BT_1077 Putative aspartate aminotransferase, Bacteroides thetaiotaomicron [Q8A8U0]

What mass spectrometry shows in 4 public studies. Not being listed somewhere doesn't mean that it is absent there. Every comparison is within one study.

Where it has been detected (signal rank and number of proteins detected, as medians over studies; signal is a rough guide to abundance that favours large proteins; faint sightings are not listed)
* cultured cells (Bacteroides thetaiotaomicron with Agathobacter rectalis) — no. 630 of 2000 (1 study)
* cultured cells — no. 890 of 1900 (4 studies, 630 to 1000)

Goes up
* ppGpp0 in rokA deletion vs rokA deletion alone — whole cells of Bacteroides thetaiotaomicron VPI-5482 — 1.6-fold (n=5)